**ACLA-2 (ATP-citrate synthase alpha chain protein 2), Arabidopsis thaliana [O22718]**

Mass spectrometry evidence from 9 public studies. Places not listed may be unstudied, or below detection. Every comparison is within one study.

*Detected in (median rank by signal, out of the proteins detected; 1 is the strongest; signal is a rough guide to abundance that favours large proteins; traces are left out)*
- root | no. 2700 of 6200 (4 studies, 1700 to 2800)
- seedling | no. 2600 of 5700 (2 studies, 2200 to 2900)
- whole plant | no. 4400 of 8500 (2 studies, 3300 to 5500)
- seed | no. 4700 of 7800 (1 study)

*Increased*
- nitrogen starvation vs control with nitrogen — Arabidopsis thaliana Col-0 plants — 2x (n=4)
- nitrogen starvation vs control with nitrogen, in atg5 knockout — Arabidopsis thaliana plants — 1.9x (n=4)
- nitrogen starvation vs control with nitrogen, in atg7 knockout — Arabidopsis thaliana plants — 1.9x (n=4)
- nitrogen starvation vs control with nitrogen, in atg8 nine-gene mutant — Arabidopsis thaliana plants — 1.9x (n=4)

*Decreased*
- 24 h white light vs 0 h (etiolated) — whole seedlings of Arabidopsis thaliana Col-0 grown 3 days in the dark — 1.6x (n=3)
- carbon starvation vs control with carbon — Arabidopsis thaliana Col-0 plants — 1.8x (n=4)